== cumA Multicopper oxidase in Pseudomonas putida ==

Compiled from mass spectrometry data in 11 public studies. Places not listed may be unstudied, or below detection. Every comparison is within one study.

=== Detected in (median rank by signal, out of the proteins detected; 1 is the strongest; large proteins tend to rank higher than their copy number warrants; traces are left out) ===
cultured cells | rank 1300 of 2000 (7 studies, 870 to 1600)

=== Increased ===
engineered Pseudomonas putida KT2440 strain grown in M9 minimal medium | L-malate added to D-alanine vs D-alanine alone | 7.6-fold (n=3)
engineered Pseudomonas putida KT2440 strain grown in M9 minimal medium | p-coumarate added to D-alanine and L-malate vs D-alanine and L-malate alone | 1.8-fold (n=3)
Pseudomonas putida KT2440 CRISPRi strains engineered for isoprenol production | CRISPRi PP_0368+PP_0751+PP_0812+PP_0815 vs control strain | 2.7-fold (n=3)
Pseudomonas putida KT2440 CRISPRi strains engineered for isoprenol production | CRISPRi PP_0368+PP_0751+PP_0812 vs control strain | 2.3-fold (n=3)
Pseudomonas putida KT2440 CRISPRi strains engineered for isoprenol production | CRISPRi PP_0368+PP_0751+PP_0813 vs control strain | 2.4-fold (n=3)
Pseudomonas putida KT2440 CRISPRi strains engineered for isoprenol production | CRISPRi PP_0368+PP_0812+PP_0815+PP_2136 vs control strain | 2.8-fold (n=3); this study has 2 more such comparisons
rhamnolipid-producing Pseudomonas putida JAG1 (KT2440 derivative) cells grown in M9 mineral medium | acetate vs glucose as sole carbon source | 1.5-fold (n=5)
genome-reduced Pseudomonas putida KT2440 SEM1.4 cells grown on acetate minimal medium | acetate-evolved clone vs parental strain, both grown in 100 mM acetate | 2.6-fold (n=4)

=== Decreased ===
Pseudomonas putida KT2440 strain HGL0640 cultured in M9 glucose medium | isoprenol vs no isoprenol | 3.5-fold (n=3)